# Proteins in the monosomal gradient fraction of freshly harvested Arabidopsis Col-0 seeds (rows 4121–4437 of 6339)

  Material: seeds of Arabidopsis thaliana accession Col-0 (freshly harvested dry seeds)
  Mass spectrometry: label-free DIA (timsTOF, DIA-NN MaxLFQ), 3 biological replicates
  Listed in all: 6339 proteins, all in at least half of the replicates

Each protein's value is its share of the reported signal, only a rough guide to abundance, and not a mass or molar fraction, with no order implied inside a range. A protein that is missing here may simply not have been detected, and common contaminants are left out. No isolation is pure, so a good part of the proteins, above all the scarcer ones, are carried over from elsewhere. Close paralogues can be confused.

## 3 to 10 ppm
  ABC1K7 Protein ACTIVITY OF BC1 COMPLEX KINASE 7, chloroplastic [B9DGY1] | annotated in: plastid and chloroplast
  ABCB27 ABC transporter B family member 27 [Q0WML0] | annotated in: vacuole
  ABCI12 Protein ABCI12, chloroplastic [Q944H2] | annotated in: plastid and chloroplast
  ACBP5 Acyl-CoA-binding domain-containing protein 5 [Q8RWD9] | annotated in: cytoplasm
  ACR3 ACT domain-containing protein ACR3 [O49285]
  ACX1.2 Putative peroxisomal acyl-coenzyme A oxidase 1.2 [Q9ZQP2] | annotated in: peroxisome
  AGD7 ADP-ribosylation factor GTPase-activating protein AGD7 [O80925] | annotated in: Golgi
  AGO9 Protein argonaute 9 [Q84VQ0]
  AHL 3',5'-bisphosphate nucleotidase AHL [Q38945]
  AHL14 AT-hook motif nuclear-localized protein 14 [A1L4X7] | annotated in: nucleus
  AK1 Aspartokinase 1, chloroplastic [Q9LYU8] | annotated in: plastid and chloroplast
  ALDH2B7 Aldehyde dehydrogenase family 2 member B7, mitochondrial [Q8S528] | annotated in: mitochondrion
  ALY2 THO complex subunit 4B [Q8L719] | annotated in: nucleus and nucleoplasm
  ANN6 Annexin D6 [Q9LX08]
  ANTR5 Probable anion transporter 5 [Q9FKV1] | annotated in: Golgi
  APC8 Anaphase-promoting complex subunit 8 [Q9STS3] | annotated in: nucleus
  APRF1 Protein ANTHESIS POMOTING FACTOR 1 [Q9LYK6] | annotated in: nucleus
  ASN3 Asparagine synthetase [glutamine-hydrolyzing] 3 [Q9LFU1]
  At1g04680 Probable pectate lyase 1 [Q940Q1]
  At1g06690 Uncharacterized oxidoreductase At1g06690, chloroplastic [Q94A68] | annotated in: plastid and chloroplast
  At1g07310 Calcium-dependent lipid-binding (CaLB domain) family protein [Q9LNV0]
  At1g10580 Pre-mRNA-processing factor 17 [A4FVN8]
  At1g18610 F25I16.5 protein [Q9FZ82]
  At1g19370 F18O14.9 [Q9LN61]
  At1g22800 Putative methyltransferase At1g22800, mitochondrial [O80543] | annotated in: mitochondrion
  At1g23280 Protein MAK16 homolog [F4I4Q1]
  At1g27090 Glycine-rich protein [Q9LFX8]
  At1g29530 At1g29530 [Q6NL08]
  At1g30240 Proline-, glutamic acid/leucine-rich protein [Q0WV78]
  At1g30890 Integral membrane HRF1 family protein [Q94BQ9]
  At1g43190 Polypyrimidine tract-binding protein homolog 3 [Q6ICX4] | annotated in: nucleus
  At1g52730 Serine-threonine kinase receptor-associated protein [Q9SSS7]
  At1g62610 NAD(P)-binding Rossmann-fold superfamily protein [F4HYU6]
  At1g71070 At1g71070/F23N20_6 [Q9C9A1]
  At1g71900 Probable magnesium transporter NIPA4 [Q94AH3] | annotated in: cell membrane and early endosome
  At1g72175 E3 ubiquitin-protein ligase RNF170 [Q93WJ5]
  At1g72880 At1g72880 [Q84MD7]
  At1g75210 Cytosolic IMP-GMP specific 5-nucleotidase, putative [Q8RWN4]
  At1g78690 N-acylphosphatidylethanolamine synthase [Q9ZV87] | annotated in: cell membrane
  At2g01220 Nucleotidylyl transferase superfamily protein [Q8L845]
  At2g03270 DNA helicase [O81047]
  At2g03640 Nuclear transport factor 2 (NTF2) family protein with RNA binding (RRM-RBD-RNP motifs) domain-containing protein [F4IT98]
  At2g13290 Beta-1,4-N-acetylglucosaminyltransferase family protein [Q9SKF0]
  At2g16940 Splicing factor, CC1-like protein [F4ILE1]
  At2g18110 Elongation factor 1-delta 2 [Q9SI20]
  At2g26780 ARM repeat superfamily protein [F4IVJ8]
  At2g32450 Uncharacterized TPR repeat-containing protein At2g32450 [Q8S8L9]
  At2g35820 Ureidoglycolate hydrolase [A0A1P8B223]
  At2g43540 At2g43540 [O22868]
  At2g44710 At2g44720/F16B22.21 [Q8RWQ1]
  At2g46060 Transmembrane protein-like protein [Q8RWX6]
  At3g02650 Small ribosomal subunit protein mS80 (rPPR6) [P0C896] | annotated in: mitochondrion
  At3g08960 ARM repeat superfamily protein [F4IYK6]
  At3g09890 Ankyrin repeat family protein [Q8LDN2]
  At3g15590 Pentatricopeptide repeat-containing protein At3g15590, mitochondrial [Q9LRP6] | annotated in: mitochondrion
  At3g15610 Serine-threonine kinase receptor-associated protein [Q9LW17]
  At3g16230 Eukaryotic LigT [F4J1H2]
  At3g17430 Probable sugar phosphate/phosphate translocator At3g17430 [Q9LRP2] | annotated in: membrane
  At3g18760 Translation elongation factor EF1B/ribosomal protein S6 family protein [Q9LSA1]
  At3g18940 Proteasome assembly chaperone 2 [Q9LJ72]
  At3g21140 Pyridoxamine 5'-phosphate oxidase family protein [Q8L637]
  At3g22520 Spindle assembly abnormal protein [Q9LJ94]
  At3g28670 Oxidoreductase, zinc-binding dehydrogenase family protein [A0A1I9LSL4]
  At3g28790 Transmembrane protein, putative (DUF1216) [Q9LH95]
  At3g28980 Mediator of RNA polymerase II transcription subunit-like protein, putative (DUF1216) [Q9MBG7]
  At3g45900 At3g45900 [Q6IDC0]
  At3g47190 2-oxoglutarate (2OG) and Fe(II)-dependent oxygenase superfamily protein [F4JAD4]
  At3g47560 Alpha/beta-Hydrolases superfamily protein [F4JBL2]
  At3g55600 At3g55600 [Q6NKR3]
  At3g59020 Importin beta-like SAD2 homolog [F4J738] | annotated in: cytoplasm and nucleus
  At4g00560 NAD(P)-binding Rossmann-fold superfamily protein [F4JHD7]
  At4g08310 DNA ligase [Q9SUE9]
  At4g08960 Serine/threonine-protein phosphatase 2A activator [Q9C5N3]
  AT4G12840.1 At4g12840 [B3LFC6]
  At4g17270 Putative MO25-like protein At4g17270 [Q9M0M4]
  At4g18930 Cyclic phosphodiesterase [O04147] | annotated in: cytoplasm
  At4g24930 Thylakoid lumenal 17.9 kDa protein, chloroplastic [Q9SW33] | annotated in: plastid and chloroplast
  At4g25180 At4g25180 [Q6ICW8]
  At4g28400/PPC3-1.2 Probable protein phosphatase 2C 58 [Q93YW5]
  At4g28740 LOW PSII ACCUMULATION-like protein [F4JM22]
  At4g32050 At4g32050 [Q5E911]
  At4g32960 BRISC and BRCA1-A complex member 1 [O82638]
  At4g33625 At4g33625 [Q8GXK1]
  At4g35240 DNA-directed RNA polymerase subunit beta, putative (DUF630 and DUF632) [F4JMA6]
  At4g36680 Small ribosomal subunit protein mL103 (rPPR7) [Q9M065] | annotated in: mitochondrion
  At4g37560 Acetamidase/Formamidase family protein [Q8H1G4]
  At4g40050 Signal transducer, putative (DUF3550/UPF0682) [Q94BN1]
  At5g01710 Methyltransferase [Q9M005]
  At5g03905 Iron-sulfur assembly protein IscA-like 2, mitochondrial [Q8LCY2] | annotated in: mitochondrion
  At5g15870 glucan endo-1,3-beta-D-glucosidase [Q9LFT3]
  At5g17570 At5g17570 [A2RVM4]
  At5g17610 At5g17610 [Q67Y04]
  At5g21105 L-ascorbate oxidase [F4K6Z5]
  At5g24165 At5g24165 [Q8LDQ8]
  At5g24810 ABC1 family protein [F4KIJ2]
  At5g25590 DNA ligase (DUF630 and DUF632) [Q8RWW9]
  At5g45020 AT5g45020/K21C13_21 [Q9FL95]
  At5g47890 NADH dehydrogenase [ubiquinone] 1 alpha subcomplex subunit 2 [Q9FIJ2] | annotated in: mitochondrion
  At5g49580 Chaperone DnaJ-domain superfamily protein [Q9FGY8]
  At5g56730 Zinc protease PQQL-like [Q9FJT9]
  At5g56900 Zinc finger CCCH domain-containing protein 64 [Q84WU9]
  ATL24 NEP1-interacting protein-like 2 [Q8LBA0] | annotated in: membrane
  ATNPC1 Patched family protein [F4I9G5]
  ATS3A Embryo-specific protein ATS3A [Q681K2] | annotated in: secreted
  ATTIM21L-2 At3g56430 [Q9LXZ7]
  AXR4 Protein AUXIN RESPONSE 4 [Q9FZ33] | annotated in: endoplasmic reticulum
  B''EPSILON/B''ALPHA Probable serine/threonine protein phosphatase 2A regulatory subunit B''epsilon [Q84JI6]
  BCB Blue copper protein [Q07488] | annotated in: cell membrane
  BCDH BETA1 2-oxoisovalerate dehydrogenase subunit beta 1, mitochondrial [Q9SAV3] | annotated in: mitochondrion
  BIG1 Brefeldin A-inhibited guanine nucleotide-exchange protein 1 [F4JSZ5] | annotated in: cytoplasm and cytosol
  BIO3-BIO1 Bifunctional dethiobiotin synthetase/7,8-diamino-pelargonic acid aminotransferase, mitochondrial [B0F481] | annotated in: mitochondrion
  BIR2 Inactive LRR receptor-like serine/threonine-protein kinase BIR2 [Q9LSI9] | annotated in: cell membrane
  BUB3.1 Mitotic checkpoint protein BUB3.1 [Q9LJN8] | annotated in: nucleus and chromosome
  CAMTA4 Calmodulin-binding transcription activator 4 [Q9FYG2] | annotated in: nucleus
  CAT9 Cationic amino acid transporter 9, chloroplastic [Q9C5D6] | annotated in: plastid and chloroplast
  CCZ1A Vacuolar fusion protein CCZ1 homolog A [F4I2S4] | annotated in: endosome and prevacuolar compartment
  CDC48B Cell division control protein 48 homolog B [Q9ZPR1] | annotated in: nucleus and cytoplasm
  CDS4 Phosphatidate cytidylyltransferase 4, chloroplastic [Q94A03] | annotated in: plastid and chloroplast
  CHER1 Choline transporter protein 1 [Q94AN2] | annotated in: early endosome membrane and Golgi
  CIB22 NADH dehydrogenase [ubiquinone] 1 beta subcomplex subunit 9 [Q945M1] | annotated in: mitochondrion
  CID12 Polyadenylate-binding protein-interacting protein 12 [Q9S7N9] | annotated in: nucleus
  CID3 Polyadenylate-binding protein-interacting protein 3 [Q8L793]
  CKA3/CKA2/CKA1 Casein kinase II subunit alpha-3 [O64817] | annotated in: nucleus and nucleolus
  CKA4 Casein kinase II subunit alpha-4, chloroplastic [O64816] | annotated in: plastid and chloroplast
  CLC-F Chloride channel protein CLC-f [Q8RXR2] | annotated in: membrane
  CLPT1 ATP-dependent Clp protease ATP-binding subunit CLPT1, chloroplastic [Q93WL3] | annotated in: plastid and chloroplast
  CML50 Probable calcium-binding protein CML50 [Q9FYE4]
  COX5B-2 Cytochrome c oxidase subunit 5b-2, mitochondrial [Q9SSB8] | annotated in: mitochondrion
  CPSF30 30-kDa cleavage and polyadenylation specificity factor 30 [A9LNK9] | annotated in: nucleus and cytoplasm
  CSU1 E3 ubiquitin-protein ligase CSU1 [Q9SY88] | annotated in: nucleus
  CYP65 Peptidyl-prolyl cis-trans isomerase CYP65 [Q9FJX0] | annotated in: nucleus
  CYP97C1 Carotene epsilon-monooxygenase, chloroplastic [Q6TBX7] | annotated in: plastid and chloroplast
  CYS1 Cysteine proteinase inhibitor 1 [Q945Q1]
  DAAR2 Phenazine biosynthesis PhzC/PhzF protein [F4JHW1]
  DEGP9 Protease Do-like 9 [Q9FL12] | annotated in: nucleus
  DELTA-ADR AP-3 complex subunit delta [Q9C744] | annotated in: cytoplasm and Golgi
  DGS1 Protein DGS1, mitochondrial [Q8GUK1] | annotated in: mitochondrion
  DHDPS2 4-hydroxy-tetrahydrodipicolinate synthase 2, chloroplastic [Q9FVC8] | annotated in: plastid and chloroplast
  DHS Deoxyhypusine synthase [Q9FI94]
  DL4195C 2-oxoglutarate (2OG) and Fe(II)-dependent oxygenase superfamily protein [F4JLS2]
  DMP2 Protein DMP2 [Q9LVF1] | annotated in: endoplasmic reticulum and vacuole
  DMR6 Protein DOWNY MILDEW RESISTANCE 6 [Q9FLV0]
  DPL1 Sphingosine-1-phosphate lyase [Q9C509] | annotated in: endoplasmic reticulum
  DRT112 Plastocyanin major isoform, chloroplastic [P42699] | annotated in: plastid and chloroplast
  DTX13 Protein DETOXIFICATION 13 [Q94AL1] | annotated in: membrane
  dVPE Vacuolar-processing enzyme delta-isozyme [Q9LJX8] | annotated in: secreted and extracellular space
  ELP2 Elongator complex protein 2 [F4I1S7] | annotated in: cytoplasm and nucleus
  EMB1129 Small ribosomal subunit protein uS17c [Q9XIA6]
  ENGD-2 Obg-like ATPase 1 [F4I3J0]
  F13I12.50 At3g47000 [Q9SD73]
  F22G10.1 K+-H+ exchange-like protein [Q9C8N0]
  F23O10.17 At1g69250 [Q9LDI9]
  F24G16.250 Nucleic acid-binding, OB-fold-like protein [Q9M1X8]
  F24M12.40 soluble epoxide hydrolase [Q9SD45]
  F26K24.24 F26K24.24 protein [Q9SF04]
  F28O9.70 At3g57220 [Q9M2M5]
  FAO4A Long-chain-alcohol oxidase FAO4A [O65709] | annotated in: membrane
  FHY3 Protein FAR-RED ELONGATED HYPOCOTYL 3 [Q9LIE5] | annotated in: nucleus
  FKBP17-2 Peptidyl-prolyl cis-trans isomerase FKBP17-2, chloroplastic [Q9LDY5] | annotated in: plastid and chloroplast
  FLAP1 FLUCTUATING-LIGHT-ACCLIMATION protein 1, chloroplastic [Q8RWI0] | annotated in: plastid and chloroplast
  FTSHI2 Probable inactive ATP-dependent zinc metalloprotease FTSHI 2, chloroplastic [A8MPR5] | annotated in: plastid and chloroplast
  FXG1 Alpha-L-fucosidase 3 [Q9FXE5] | annotated in: secreted and extracellular space
  FYPP1 Phytochrome-associated serine/threonine-protein phosphatase 1 [Q9SX52] | annotated in: cytoplasm
  GAMMACA3 Gamma carbonic anhydrase 3, mitochondrial [Q94AU7] | annotated in: mitochondrion
  GATB Glutamyl-tRNA(Gln) amidotransferase subunit B, chloroplastic/mitochondrial [Q9FV81] | annotated in: mitochondrion and plastid
  GLCAT14A Beta-glucuronosyltransferase GlcAT14A [Q9FLD7] | annotated in: Golgi
  GLL22 GDSL esterase/lipase 22 [Q1H583] | annotated in: secreted
  GLN1-1 Glutamine synthetase cytosolic isozyme 1-1 [Q56WN1] | annotated in: cytoplasm
  GLOX1 Aldehyde oxidase GLOX1 [Q9FYG4] | annotated in: secreted
  GSTF6/GSTF7 Glutathione S-transferase F6 [P42760] | annotated in: cytoplasm and cytosol
  HAKAI E3 ubiquitin-protein ligase HAKAI homolog [Q9LFC0] | annotated in: nucleus and nucleoplasm
  HERK1 Receptor-like protein kinase HERK 1 [Q9LX66] | annotated in: cell membrane
  HIL1 Triglyceride lipase [A0A1P8B415]
  HIPP39 Heavy metal-associated isoprenylated plant protein 39 [O03982]
  HMGB10 High mobility group B protein 10 [Q9LTT3] | annotated in: nucleus
  HO1 Heme oxygenase 1, chloroplastic [O48782] | annotated in: plastid and chloroplast
  HPTG1 Hydroxyproline O-galactosyltransferase HPGT1 [Q94F27] | annotated in: Golgi
  HRD1A ERAD-associated E3 ubiquitin-protein ligase HRD1A [Q9LW77] | annotated in: endoplasmic reticulum
  ILL4 IAA-amino acid hydrolase ILR1-like 4 [O04373] | annotated in: endoplasmic reticulum
  IMP1B Mitochondrial ATP-independent inner membrane protease subunit 2 [Q84VZ6] | annotated in: mitochondrion
  IQD31 Protein IQ-DOMAIN 31 [Q8L4D8] | annotated in: nucleus and cytoplasm
  IRP1 AT3g07170/T1B9_17 [Q9SFU7]
  ISTL1 Regulator of Vps4 activity in the MVB pathway protein [F4HUX0]
  JAL20 Jacalin-related lectin 20 [O80998]
  KDSB 3-deoxy-manno-octulosonate cytidylyltransferase, mitochondrial [Q9C920] | annotated in: mitochondrion
  KEA3 K(+) efflux antiporter 3, chloroplastic [Q9M0Z3] | annotated in: plastid and chloroplast
  KEU SNARE-interacting protein KEULE [Q9C5X3] | annotated in: cytoplasm and membrane
  KMS1 Vacuole membrane protein KMS1 [Q5XF36] | annotated in: endoplasmic reticulum
  KOR Endoglucanase 25 [Q38890] | annotated in: cell membrane
  KU70 ATP-dependent DNA helicase 2 subunit KU70 [Q9FQ08] | annotated in: nucleus and cytoplasm
  LAC5 Laccase-5 [Q9SIY8] | annotated in: secreted and extracellular space
  LAF3 Protein LONG AFTER FAR-RED 3 [A0A1I9LN01] | annotated in: membrane and cytoplasm
  LFR Armadillo repeat-containing protein LFR [Q9LS90] | annotated in: nucleus
  LIG4 DNA ligase 4 [Q9LL84] | annotated in: nucleus
  LOG2 Probable E3 ubiquitin-protein ligase LOG2 [Q9S752] | annotated in: cell membrane
  LOX1 Linoleate 9S-lipoxygenase 1 [Q06327] | annotated in: cytoplasm
  LPAT1 1-acyl-sn-glycerol-3-phosphate acyltransferase LPAT1, chloroplastic [Q8GXU8] | annotated in: plastid and chloroplast
  LPR1 Multicopper oxidase LPR1 [F4I4K5] | annotated in: endoplasmic reticulum
  LRS1 AT3g05090/T12H1_5 [Q93ZS6]
  LST8-1 Target of rapamycin complex subunit LST8-1 [Q9LV27] | annotated in: endosome
  MAGL16 Alpha/beta-Hydrolases superfamily protein [Q8VZV6]
  MCI2.1 P-loop containing nucleoside triphosphate hydrolases superfamily protein [Q9FII8]
  MDK4.12 Cotton fiber expressed protein 1-like protein [Q9FL70]
  MED17 Mediator of RNA polymerase II transcription subunit 17 [F4K460] | annotated in: nucleus
  MFB16.9 SEC12-like protein [Q9FGP3]
  MIND1 Septum site-determining protein minD homolog, chloroplastic [Q9MBA2] | annotated in: plastid and chloroplast
  MIP3 Sec1 family domain-containing protein MIP3 [F4IP69] | annotated in: endoplasmic reticulum
  MMI9.18 Plant invertase/pectin methylesterase inhibitor superfamily protein [Q9LVA4]
  MNC17.12 AT5g59210/mnc17_100 [Q8RY08]
  MOS4 Pre-mRNA-splicing factor SPF27 homolog [Q949S9] | annotated in: nucleus
  MPC1 Mitochondrial pyruvate carrier 1 [Q949R9] | annotated in: mitochondrion
  MQL5.19 Alpha/beta-Hydrolases superfamily protein [Q9LVS6]
  MSJ1.26 DNA polymerase V family [Q9FGF4]
  MUL3.6 AT5g57120/MUL3_6 [Q9LU74]
  NAC002 NAC domain-containing protein 2 [Q39013] | annotated in: nucleus
  NADK3 NADH kinase [Q500Y9] | annotated in: cytoplasm
  NADP-ME4 NADP-dependent malic enzyme 4, chloroplastic [Q9CA83] | annotated in: plastid and chloroplast
  NFS2 Cysteine desulfurase 1, chloroplastic [Q93WX6] | annotated in: plastid and chloroplast
  NHL39 Late embryogenesis abundant (LEA) hydroxyproline-rich glycoprotein family [Q9M386]
  NIC2 Nicotinamidase 2 [Q9FMX7]
  NLE1 Notchless protein homolog [Q9FLX9] | annotated in: nucleus and nucleolus
  NOC2 Nucleolar complex-associated protein 2 [Q9ZPV5] | annotated in: nucleus and nucleolus
  NOP5-1 Probable nucleolar protein 5-1 [O04658] | annotated in: nucleus and nucleolus
  NPC3 Non-specific phospholipase C3 [Q9SRQ6]
  NPF2.10 Protein NRT1/ PTR FAMILY 2.10 [Q944G5] | annotated in: cell membrane
  NPF3.1 Protein NRT1/ PTR FAMILY 3.1 [Q9SX20] | annotated in: membrane
  NRPA2 DNA-directed RNA polymerase I subunit 2 [F4I366] | annotated in: nucleus
  NRPC1 DNA-directed RNA polymerase III subunit 1 [F4JXF9] | annotated in: nucleus
  NSP4/NSP1 Thiohydroximate-O-sulfate sulfur/sulfate-lyase (nitrile-forming) NSP4 [O04316]
  NTRC NADPH-dependent thioredoxin reductase 3 [O22229] | annotated in: plastid and chloroplast
  NUP43 Nuclear pore complex protein NUP43 [Q24JJ9] | annotated in: nucleus and nuclear pore complex
  NUP62 Nuclear pore complex protein NUP62 [Q8L7F7] | annotated in: nucleus and nuclear pore complex
  OEP40 Uncharacterized protein At3g57990 [Q9M2P9]
  OFUT13 O-fucosyltransferase 13 [Q8RY81] | annotated in: membrane
  OFUT35 O-fucosyltransferase 35 [Q94BY4] | annotated in: membrane
  OM47 AT3g27930/K24A2_2 [Q8W106]
  OMR1 Threonine dehydratase biosynthetic, chloroplastic [Q9ZSS6] | annotated in: plastid and chloroplast
  OSB4 Protein OSB4, chloroplastic [Q9FYJ2] | annotated in: plastid and chloroplast
  OSCA1 Hyperosmolality-gated Ca2+ permeable channel 1.1 [Q9XEA1] | annotated in: cell membrane
  OSCA2.3 Hyperosmolality-gated Ca2+ permeable channel 2.3 [Q8GUH7] | annotated in: membrane
  P23-2 Co-chaperone protein p23-2 [Q6ID70] | annotated in: cytoplasm and nucleus
  PAT1H2 Protein PAT1 homolog 2 [Q94C98]
  PATL4 Patellin-4 [Q94C59] | annotated in: membrane and cytoplasm
  PDS5E Sister chromatid cohesion protein PDS5 homolog E [Q9S9P0] | annotated in: nucleus
  PEP RNA-binding KH domain-containing protein PEPPER [Q9SZH4] | annotated in: nucleus
  PER34 Peroxidase 34 [Q9SMU8] | annotated in: secreted and vacuole
  PERK1 Proline-rich receptor-like protein kinase PERK1 [Q9LV48] | annotated in: cell membrane
  PEX1 Peroxisomal ATPase PEX1 [Q9FNP1] | annotated in: cytoplasm and cytosol
  PEX5 Peroxisome biogenesis protein 5 [Q9FMA3] | annotated in: cytoplasm and cytosol
  PFD1 Prefoldin subunit 1 [Q94AF7] | annotated in: cytoplasm and nucleus
  PFK4 ATP-dependent 6-phosphofructokinase 4, chloroplastic [Q9FKG3] | annotated in: plastid and chloroplast
  PHF1 SEC12-like protein 1 [Q8GYE0] | annotated in: endoplasmic reticulum
  PICC Early endosome antigen [F4ISU2]
  PMAT1 Phenolic glucoside malonyltransferase 1 [Q940Z5]
  PPC4-2 Probable protein phosphatase 2C 21 [O81716]
  PRA1A1 PRA1 family protein A1 [Q9LZM7] | annotated in: endoplasmic reticulum
  PRA1A3 PRA1 family protein A3 [Q8W115] | annotated in: endosome membrane
  PRA1F2 PRA1 family protein F2 [Q9C889] | annotated in: endosome membrane and vacuole
  PRL1 Protein pleiotropic regulatory locus 1 [Q42384] | annotated in: nucleus
  PRMT16 Protein arginine N-methyltransferase 1.6 [Q944R7]
  PTAC17 At1g80480 [Q9M8L6]
  PUX11 Plant UBX domain-containing protein 11 [Q9ZW74]
  PVA21 Vesicle-associated protein 2-1 [Q9LVU1] | annotated in: endoplasmic reticulum
  PWP2 Periodic tryptophan protein 2 [Q8VYZ5] | annotated in: nucleus and nucleolus
  RABA4C/RABA4A/RABA4B Ras-related protein RABA4c [Q9FE79] | annotated in: cell membrane
  RABC2B Ras-related protein RABC2b [Q9SF92] | annotated in: cell membrane
  RABE1E Ras-related protein RABE1e [Q9SF91] | annotated in: Golgi and cell membrane
  RBOHD Respiratory burst oxidase homolog protein D [Q9FIJ0] | annotated in: membrane
  RBP47B Polyadenylate-binding protein RBP47B [Q0WW84] | annotated in: nucleus and cytoplasmic granule
  RBX1A RING-box protein 1a [Q940X7] | annotated in: cytoplasm and nucleus
  RH12 DEAD-box ATP-dependent RNA helicase 12 [Q9M2E0] | annotated in: cytoplasm and p-body
  RH37 DEAD-box ATP-dependent RNA helicase 37 [Q84W89]
  RLP51 Receptor-like protein 51 [Q9SN38] | annotated in: cell membrane
  RLP55 Receptor-like protein 55 [Q9FK66] | annotated in: cell membrane
  RPT4A 26S proteasome regulatory subunit 10B homolog A [Q9SEI3] | annotated in: cytoplasm and nucleus
  S-ACP-DES3 Stearoyl-[acyl-carrier-protein] 9-desaturase 3, chloroplastic [Q9LF05] | annotated in: plastid and chloroplast
  SAE1B-1/SAE1B-2 SUMO-activating enzyme subunit 1B-1 [P0DI12] | annotated in: nucleus
  SAT2 Serine acetyltransferase 2 [Q8S895] | annotated in: cytoplasm
  SDH7B Succinate dehydrogenase subunit 7B, mitochondrial [Q3E870] | annotated in: mitochondrion
  SKS11 L-ascorbate oxidase pectinesterase-like protein pollen-specific protein-like [Q9LJF2]
  SNL3 Paired amphipathic helix protein Sin3-like 3 [O48686] | annotated in: nucleus
  SPT6 Transcription elongation factor SPT6 homolog [A8MS85] | annotated in: nucleus
  SR34A Serine/arginine-rich splicing factor SR34A [A2RVS6] | annotated in: nucleus and nucleoplasm
  SRF7 Protein STRUBBELIG-RECEPTOR FAMILY 7 [Q9LUL4] | annotated in: membrane
  SS1 Starch synthase 1, chloroplastic/amyloplastic [Q9FNF2] | annotated in: plastid and chloroplast
  STIC2 Nucleoid-associated protein At2g24020, chloroplastic [O82230] | annotated in: plastid and chloroplast
  STR15 Rhodanese-like domain-containing protein 15, chloroplastic [Q38853] | annotated in: plastid and chloroplast
  SUB1 AT4g08810/T32A17_120 [Q9LE45]
  SUS1 Sucrose synthase 1 [P49040]
  SUVH3 Histone-lysine N-methyltransferase, H3 lysine-9 specific SUVH3 [Q9C5P4] | annotated in: nucleus and chromosome
  SWIB6 Expressed protein [Q93W30]
  T16K5.230 Glycosyl hydrolase family protein 43 [Q9M2X0]
  T1G12.1 At3g49310 [Q9CA11]
  TFCB Tubulin-folding cofactor B [Q67Z52] | annotated in: cytoplasm
  TGA5 Transcription factor TGA5 [Q39163] | annotated in: nucleus
  TGD4 Protein TRIGALACTOSYLDIACYLGLYCEROL 4, chloroplastic [Q9M903] | annotated in: plastid and chloroplast
  TH2 Bifunctional TH2 protein, mitochondrial [F4KFT7] | annotated in: mitochondrion and cytoplasm
  THA1 Low-specificity L-threonine aldolase 1 [Q8RXU4]
  TOC33 Translocase of chloroplast 33, chloroplastic [O23680] | annotated in: plastid and chloroplast
  TOL6 TOM1-like protein 6 [O80910] | annotated in: endosome and multivesicular body
  TOZ Protein TORMOZ EMBRYO DEFECTIVE [Q9LFE2] | annotated in: nucleus and nucleolus
  TPR4 Topless-related protein 4 [Q27GK7] | annotated in: nucleus
  TPS5 Alpha,alpha-trehalose-phosphate synthase [UDP-forming] 5 [O23617]
  UGE4 UDP-glucose 4-epimerase 4 [Q9C7W7] | annotated in: cytoplasm and Golgi
  UGT75B1 UDP-glycosyltransferase 75B1 [Q9LR44] | annotated in: cytoplasm and perinuclear region
  UGT76C1 UDP-glycosyltransferase 76C1 [Q9FI99]
  UGT76E11 UDP-glycosyltransferase 76E11 [Q9SNB1]
  UKL5 Uridine kinase-like protein 5 [Q9LTY6]
  UPL4 E3 ubiquitin-protein ligase UPL4 [Q9LYZ7]
  URGT3 UDP-rhamnose/UDP-galactose transporter 3 [Q9FIH5] | annotated in: Golgi
  VAMP712 Vesicle-associated membrane protein 712 [Q9SIQ9] | annotated in: vacuole and prevacuolar compartment membrane
  VIP1/VIP2 Inositol hexakisphosphate and diphosphoinositol-pentakisphosphate kinase VIP1 [F4J8C6] | annotated in: cytoplasm and cytosol
  VLN5 Villin-5 [Q9LVC6] | annotated in: cytoplasm and cytoskeleton
  WDL4 Protein WVD2-like 4 [Q9SJ62] | annotated in: cytoplasm and cytoskeleton
  WDL5 Protein WVD2-like 5 [Q94C48] | annotated in: cytoplasm and cytoskeleton
  XPB1/XPB2 General transcription and DNA repair factor IIH helicase/translocase subunit XPB1 [Q38861] | annotated in: nucleus
  ZEP Zeaxanthin epoxidase, chloroplastic [Q9FGC7] | annotated in: plastid and chloroplast